**menG (probable demethylmenaquinone methyltransferase), Haloferax volcanii [HVO_0309]**

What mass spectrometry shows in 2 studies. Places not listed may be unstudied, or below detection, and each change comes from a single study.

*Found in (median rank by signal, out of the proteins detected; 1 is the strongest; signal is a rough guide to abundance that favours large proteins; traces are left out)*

- cultured cells | rank 630 of 2200 (1 study)

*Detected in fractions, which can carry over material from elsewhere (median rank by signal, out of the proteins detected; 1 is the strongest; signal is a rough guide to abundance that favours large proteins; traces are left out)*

- cultured cells, soluble fraction | rank 340 of 2200 (1 study)
- cultured cells, membranes | rank 430 of 2200 (1 study)